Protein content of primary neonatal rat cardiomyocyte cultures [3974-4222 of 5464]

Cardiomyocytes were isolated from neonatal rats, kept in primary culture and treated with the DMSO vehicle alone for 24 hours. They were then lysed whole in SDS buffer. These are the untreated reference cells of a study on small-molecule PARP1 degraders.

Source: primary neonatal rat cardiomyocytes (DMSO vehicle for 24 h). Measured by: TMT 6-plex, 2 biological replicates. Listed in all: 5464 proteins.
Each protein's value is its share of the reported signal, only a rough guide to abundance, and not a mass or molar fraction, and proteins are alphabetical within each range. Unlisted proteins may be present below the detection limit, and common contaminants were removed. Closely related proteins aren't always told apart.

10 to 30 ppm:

| Gene | Protein name |
| --- | --- |
| Abcc3 | ATP-binding cassette sub-family C member 3 |
| Abcg1 | G3V642_RAT Protein Abcg1 |
| Adipoq | Q8K3R4_RAT 30 kDa adipocyte complement-related protein |
| Adpgk | G3V784_RAT ADP-dependent glucokinase, isoform CRA_a |
| Anapc7 | D3ZIT4_RAT Anaphase promoting complex subunit 7 (Predicted) |
| Arfip2 | Arfaptin-2 |
| Arhgap24 | Rho GTPase-activating protein 24 |
| Arhgef10l | M0RAV6_RAT Protein Arhgef10l |
| Arl1 | ADP-ribosylation factor-like protein 1 |
| Arl6ip6 | ADP-ribosylation factor-like protein 6-interacting protein 6 |
| Ascc2 | D3ZPJ9_RAT Protein Ascc2 |
| Atp5mc1 | ATP synthase F(0) complex subunit C1, mitochondrial |
| Atp5me | ATP synthase F(0) complex subunit e, mitochondrial |
| Atp5mk | ATP synthase F(0) complex subunit k, mitochondrial |
| Atp6v0c | V-type proton ATPase 16 kDa proteolipid subunit c |
| Atxn1 | Ataxin-1 |
| Avl9 | D3ZVU6_RAT Protein Avl9 |
| Azi1 | D4AEL8_RAT 5-azacytidine induced gene 1 (Predicted), isoform CRA_a |
| Bccip | D3ZB65_RAT BRCA2 and CDKN1A-interacting protein |
| Bcl2l1 | Bcl-2-like protein 1 |
| Bid | BH3-interacting domain death agonist |
| Bin1 | Myc box-dependent-interacting protein 1 |
| Brd3 | D3ZWU1_RAT Bromodomain containing 3 (Predicted), isoform CRA_b |
| Brd4 | D3ZGX8_RAT Protein Brd4 |
| Ca5b | Carbonic anhydrase 5B, mitochondrial |
| Cadm1 | Cell adhesion molecule 1 |
| Camsap3 | D3ZXQ2_RAT Protein Camsap3 |
| Casp6 | Caspase-6 |
| Casp9 | Q9JHK1_RAT Caspase |
| Cbr1 | M0R3X6_RAT Protein LOC100912203 |
| Ccdc12 | D4A4Z0_RAT Coiled-coil domain containing 12 (Predicted), isoform CRA_a |
| Cdc23 | F1LRQ6_RAT Protein Cdc23 |
| Cdc34 | D4A453_RAT Protein Cdc34 |
| Cdh11 | F1MAH6_RAT Protein Cdh11 |
| Cdh17 | Cadherin-17 |
| Cdk6 | F1MA87_RAT Cyclin-dependent kinase 6 |
| Cebpz | D3ZNU1_RAT Protein Cebpz |
| Cep170b | D4A1G8_RAT Protein Cep170b |
| Chchd4 | Mitochondrial intermembrane space import and assembly protein 40 |
| Chmp4c | Charged multivesicular body protein 4c |
| Chrm2 | Muscarinic acetylcholine receptor M2 |
| Clic2 | Chloride intracellular channel protein 2 |
| Cmtr1 | Cap-specific mRNA (nucleoside-2'-O-)-methyltransferase 1 |
| Cog1 | F1LND1_RAT Protein Cog1 |
| Cog7 | Conserved oligomeric Golgi complex subunit 7 |
| Cpsf3 | G3V6W7_RAT Cleavage and polyadenylation specificity factor 3, isoform CRA_a |
| Csgalnact2 | D4A5Z0_RAT Protein Csgalnact2 |
| Ctif | D3ZD47_RAT Gene model 672, (NCBI) (Predicted) |
| Dbr1 | B2RYJ2_RAT Debranching enzyme homolog 1 (S. cerevisiae) |
| Dda1 | D4AED2_RAT Protein Dda1 |
| Dennd5a | DENN domain-containing protein 5A |
| Deptor | F1M8Y4_RAT Protein Deptor |
| Dera | F1M1H0_RAT Protein Dera |
| Dgkz | Diacylglycerol kinase zeta |
| Diaph2 | F1LWJ5_RAT Protein Diap2 |
| Dido1 | D3ZWL9_RAT Protein Dido1 |
| Dmac2l | ATP synthase subunit s, mitochondrial |
| Dnajc16 | DnaJ homolog subfamily C member 16 |
| Dock5 | F1LVA9_RAT Protein Dock5 |
| Dohh | Deoxyhypusine hydroxylase |
| Dph2 | 2-(3-amino-3-carboxypropyl)histidine synthase subunit 2 |
| Dpy30 | G3V946_RAT AIP1, isoform CRA_a |
| Dr1 | Protein Dr1 |
| Dus3l | tRNA-dihydrouridine(47) synthase [NAD(P)(+)]-like |
| Edem3 | D4AB70_RAT Protein Edem3 |
| Elp4 | Elongator complex protein 4 |
| Endod1 | D3ZIP8_RAT Protein Endod1 |
| F5 | F1LNI3_RAT Protein F5 |
| Fam160b1 | D4A3I5_RAT LOC361774 (Predicted) |
| Fam169a | D3ZKX8_RAT Protein Fam169a |
| Fam73b | D3Z899_RAT Protein Fam73b |
| Fam91a1 | B2RYP3_RAT Fam91a1 protein |
| Fam98b | D4AE02_RAT Protein Fam98b |
| Fbxo30 | F-box only protein 30 |
| Fnta | Protein farnesyltransferase/geranylgeranyltransferase type-1 subunit alpha |
| Gadd45gip1 | Large ribosomal subunit protein mL64 |
| Gale | F7EKL8_RAT UDP-glucose 4-epimerase |
| Gfod1 | D3ZR63_RAT Protein Gfod1 |
| Ggt1 | Glutathione hydrolase 1 proenzyme |
| Gne | Bifunctional UDP-N-acetylglucosamine 2-epimerase/N-acetylmannosamine kinase |
| Gnpda2 | B5DEZ6_RAT Glucosamine-6-phosphate deaminase 2 |
| Gorab | RAB6-interacting golgin |
| Gpat3 | Glycerol-3-phosphate acyltransferase 3 |
| Gpr161 | ##F1M5Q2_RAT ##Protein Gpr161 |
| Gtpbp6 | D3ZLF0_RAT Protein Gtpbp6 |
| Hax1 | HCLS1-associated protein X-1 |
| Herc2 | D4ACN3_RAT Hect (Homologous to the E6-AP (UBE3A) carboxyl terminus) domain and RCC1 (CHC1)-like domain (RLD) 2 (Predicted) |
| Hid1 | D4A0C3_RAT Protein Hid1 |
| Hif1an | B0BNG5_RAT Hif1an protein |
| Icam2 | Q6AXM6_RAT Intercellular adhesion molecule 2 |
| Il1rn | Interleukin-1 receptor antagonist protein |
| Insr | Insulin receptor |
| Ints3 | D3ZUT9_RAT Protein Ints3 |
| Isy1 | Pre-mRNA-splicing factor ISY1 homolog |
| Katna1 | Katanin p60 ATPase-containing subunit A1 |
| Kif4a | E9PSJ3_RAT Protein Kif4a |
| Lcmt1 | Leucine carboxyl methyltransferase 1 |
| Leng9 | D3ZWP2_RAT Protein Leng9 |
| Lhpp | Phospholysine phosphohistidine inorganic pyrophosphate phosphatase |
| LOC100360065 | D3ZMP6_RAT Protein LOC100360065 |
| LOC100363110 | D3ZSW5_RAT Protein LOC100363110 |
| LOC100363408 | D4A9P7_RAT Protein LOC100363408 |
| LOC100911374 | D3ZCR9_RAT Protein LOC100911374 |
| LOC100912534 | G3V678_RAT Protein LOC100912534 |
| LOC502684 | Q5XIK0_RAT Protein LOC502684 |
| LOC679087 | D3ZM54_RAT Protein LOC679087 |
| LOC681355 | F1M1A6_RAT Protein LOC681355 |
| LOC684509 | M0RB63_RAT Protein LOC684509 |
| Lsm4 | D4A2C6_RAT LSM4 homolog, U6 small nuclear RNA associated (S. cerevisiae) (Predicted), isoform CRA_a |
| Ltn1 | F1M9Q3_RAT Protein Ltn1 |
| M0R451 | M0R451_RAT Uncharacterized protein |
| Mbd2 | D4A986_RAT Protein Mbd2 |
| Mbtps1 | Membrane-bound transcription factor site-1 protease |
| Mef2a | Myocyte-specific enhancer factor 2A |
| Mettl13 | D4A181_RAT Protein Mettl13 |
| Mettl14 | D4A701_RAT Protein Mettl14 |
| Mib1 | D3ZUV2_RAT Protein Mib1 |
| Micu2 | F1LMJ8_RAT Calcium uptake protein 2, mitochondrial |
| Mmp2 | 72 kDa type IV collagenase |
| Mob1a | MOB kinase activator 1A |
| Mre11 | Double-strand break repair protein MRE11 |
| Mrpl21 | D3ZMR9_RAT Mitochondrial ribosomal protein L21 (Predicted), isoform CRA_a |
| Mrpl55 | D3ZF99_RAT Mitochondrial ribosomal protein L55 (Predicted), isoform CRA_b |
| Mtif3 | B0BNE9_RAT LOC684274 protein |
| Myd88 | Myeloid differentiation primary response protein MyD88 |
| Nae1 | F1M7W7_RAT NEDD8-activating enzyme E1 regulatory subunit |
| Nars2 | F1LNQ5_RAT Protein Nars2 |
| Nat1 | Arylamine N-acetyltransferase 1 |
| Ncstn | Nicastrin |
| Nde1 | Nuclear distribution protein nudE homolog 1 |
| Nip30 | Q6AY90_RAT NEFA-interacting nuclear protein NIP30 |
| Nle1 | B2GV82_RAT Nle1 protein |
| Nme3 | G3V816_RAT Nucleoside diphosphate kinase |
| Nsa2 |  |
| Nudt15 | D3ZKQ0_RAT Nudix (Nucleoside diphosphate linked moiety X)-type motif 15 (Predicted) |
| Nup107 | Nuclear pore complex protein Nup107 |
| Nxf1 | Nuclear RNA export factor 1 |
| Nxn | D4A0M2_RAT Nucleoredoxin (Predicted), isoform CRA_a |
| Otud6b | D3ZGY2_RAT OTU domain containing 6B (Predicted), isoform CRA_b |
| Pacs2 | D3ZXF1_RAT Protein Pacs2 |
| Pard3b | F1LW22_RAT Protein Pard3b |
| Parl | Presenilin-associated rhomboid-like protein, mitochondrial |
| Pde3a | cGMP-inhibited 3',5'-cyclic phosphodiesterase 3A |
| Pex5 | M0R4L3_RAT Peroxisomal targeting signal 1 receptor |
| Pex6 | Peroxisomal ATPase PEX6 |
| Phkg2 | Phosphorylase b kinase gamma catalytic chain, liver/testis isoform |
| Pik3c3 | Phosphatidylinositol 3-kinase catalytic subunit type 3 |
| Pik3ca | F1M6Y0_RAT Protein LOC685590 |
| Pikfyve | D3ZT14_RAT Protein Pikfyve |
| Pip4p2 | Type 2 phosphatidylinositol 4,5-bisphosphate 4-phosphatase |
| Plaur | Urokinase plasminogen activator surface receptor |
| Plekha6 | F1M9K3_RAT Protein Plekha6 |
| Polb | DNA polymerase beta |
| Pomgnt1 | Protein O-linked-mannose beta-1,2-N-acetylglucosaminyltransferase 1 |
| Ppm1l | M0R5V1_RAT Protein Ppm1l |
| Ppp2r2b | Serine/threonine-protein phosphatase 2A 55 kDa regulatory subunit B beta isoform |
| Ppp2r5e | D3ZHI9_RAT Protein Ppp2r5e |
| Ppp3cb | Serine/threonine-protein phosphatase 2B catalytic subunit beta isoform |
| Prkab1 | 5'-AMP-activated protein kinase subunit beta-1 |
| Prpf38b | Pre-mRNA-splicing factor 38B |
| Ptpn3 | F1LQQ5_RAT Tyrosine-protein phosphatase non-receptor type |
| Pus7 | D4ADZ9_RAT Protein Pus7 |
| Q5M951 | UPF0688 protein C1orf174 homolog |
| Q642A4 | UPF0598 protein C8orf82 homolog |
| Qsox2 | D3ZP13_RAT Protein Qsox2 |
| Raf1 | RAF proto-oncogene serine/threonine-protein kinase |
| Rap2c | D3ZK56_RAT Protein Rap2c |
| Rassf8 | D4AAU5_RAT Protein Rassf8 |
| Rbbp5 | D3ZC01_RAT Protein Rbbp5 |
| Rbbp6 | G3V953_RAT Protein Rbbp6 |
| Rbbp9 | Serine hydrolase RBBP9 |
| Rbm5 | RNA-binding protein 5 |
| Rbp2 | Retinol-binding protein 2 |
| Rfc1 | D3ZFT1_RAT Protein Rfc1 |
| RGD1559904 | D3ZKC9_RAT Protein RGD1559904 |
| Rgl2 | Q6MGC5_RAT Protein Rgl2 |
| Rhoc | B2RYP0_RAT Protein Rhoc |
| Rin3 | D3ZFZ0_RAT Protein Rin3 |
| Riok3 | D3ZND9_RAT Protein Riok3 |
| Rnf113a1 | Q5PPN1_RAT Protein Rnf113a1 |
| Rpl39 | Large ribosomal subunit protein eL39 |
| Rprd1b | B5DEK0_RAT Protein Rprd1b |
| Rrp9 | B0BND5_RAT Protein Rrp9 |
| RT1-CE2 | D3ZQG9_RAT Protein RT1-CE2 |
| Scrn3 | G3V8F4_RAT Protein Scrn3 |
| Sdhaf2 | Succinate dehydrogenase assembly factor 2, mitochondrial |
| Sec11a | Signal peptidase complex catalytic subunit SEC11A |
| Senp2 | Sentrin-specific protease 2 |
| Serpinf1 | Q80ZA3_RAT Alpha-2 antiplasmin |
| Sh3bp4 | SH3 domain-binding protein 4 |
| Slc2a4 | Solute carrier family 2, facilitated glucose transporter member 4 |
| Slc38a10 | Solute carrier family 38 member 10 |
| Sms | Q3MIE9_RAT Protein Sms |
| Sp100 | F7FPF5_RAT Protein LOC100366216 |
| Sp3 | F1M8W3_RAT Protein Sp3 |
| Spag7 | D3ZCG4_RAT Protein Spag7 |
| Srd5a3 | Polyprenal reductase |
| Synj2 | Synaptojanin-2 |
| Tap1 | Antigen peptide transporter 1 |
| Tapbpl | D4A6L1_RAT Protein Tapbpl |
| Tax1bp1 | Tax1-binding protein 1 homolog |
| Tbc1d1 | D4A4U9_RAT Protein Tbc1d1 |
| Tbc1d10b | D3ZSY8_RAT Protein Tbc1d10b |
| Tbcel | Tubulin-specific chaperone cofactor E-like protein |
| Tbx20 | D3ZUF4_RAT Protein Tbx20 |
| Tceal5 | M0RDJ7_RAT Protein Tceal5 |
| Tefm | Transcription elongation factor, mitochondrial |
| Terf2ip | Telomeric repeat-binding factor 2-interacting protein 1 |
| Thg1l | Probable tRNA(His) guanylyltransferase |
| Tmem11 | Transmembrane protein 11, mitochondrial |
| Tmem230 | Transmembrane protein 230 |
| Tmem38b | Trimeric intracellular cation channel type B |
| Tmem41b | Transmembrane protein 41B |
| Tnc | M0RA80_RAT Protein Tnc |
| Top3b | D4A9Z2_RAT DNA topoisomerase |
| Tp53i11 | Tumor protein p53-inducible protein 11 |
| Tradd | D3ZZC5_RAT Protein Tradd |
| Trappc10 | F1MAQ4_RAT Protein Trappc10 |
| Trappc9 | D3ZJK6_RAT Protein Trappc9 |
| Trim2 | Tripartite motif-containing protein 2 |
| Trio | Triple functional domain protein |
| Trip6 | B1WC42_RAT LOC686323 protein |
| Trmt1 | Q5U4E4_RAT Protein Trmt1 |
| Ttgn1 | Trans-Golgi network integral membrane protein TGN38 |
| Tubgcp2 | B2RYP8_RAT A disintegrin and metalloprotease domain 8 (Predicted), isoform CRA_b |
| Ube2d2b | Ubiquitin-conjugating enzyme E2 D2B |
| Ube2q1 | B2GV55_RAT Protein Ube2q1 |
| Ube3b | M0R8Z5_RAT Protein Ube3b |
| Ubl7 | Q6AY24_RAT Bone marrow stromal cell-derived ubiquitin-like protein |
| Ubr3 | M0R754_RAT Protein Ubr3 |
| Upf2 | D3ZT03_RAT Protein Upf2 |
| Usp31 | D3ZU27_RAT Protein Usp31 |
| Utp15 | U3 small nucleolar RNA-associated protein 15 homolog |
| Vamp7 | Vesicle-associated membrane protein 7 |
| Vamp8 | Vesicle-associated membrane protein 8 |
| Vprbp | D3ZKB7_RAT Protein Vprbp |
| Vps37b | D3ZU64_RAT Protein Vps37b |
| Vsig10 | D3ZBX7_RAT Protein Vsig10 |
| Wac | F1LW69_RAT Protein Wac |
| Wdr33 | F1LT09_RAT Protein Wdr33 |
| Wiz | D3ZQQ2_RAT Protein Wiz |
| Xiap | E3 ubiquitin-protein ligase XIAP |
| Xpo4 | D3ZQI6_RAT Exportin 4 (Predicted) |
| Zcchc11 | F1M466_RAT Protein Zcchc11 |
| Zcchc6 | D3ZKR9_RAT Protein Zcchc6 |
| Zdhhc5 | Palmitoyltransferase ZDHHC5 |
| Zfp36l1 | mRNA decay activator protein ZFP36L1 |
| Zfyve19 | Q499R6_RAT Protein Zfyve19 |
| Zmat2 | D4AD01_RAT Protein Zmat2 |